MRM3 (Mitochondrial rRNA methyltransferase 3), Macaca fascicularis

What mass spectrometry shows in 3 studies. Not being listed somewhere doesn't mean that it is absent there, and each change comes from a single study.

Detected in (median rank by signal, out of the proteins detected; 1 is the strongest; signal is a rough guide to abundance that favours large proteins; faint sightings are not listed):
  liver; #2500 of 4300 (1 study)
  cerebral cortex; #3700 of 5300 (1 study)

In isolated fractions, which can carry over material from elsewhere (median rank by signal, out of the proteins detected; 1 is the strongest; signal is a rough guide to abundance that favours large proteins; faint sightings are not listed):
  cerebral cortex, synaptosomes; #740 of 7900 (1 study)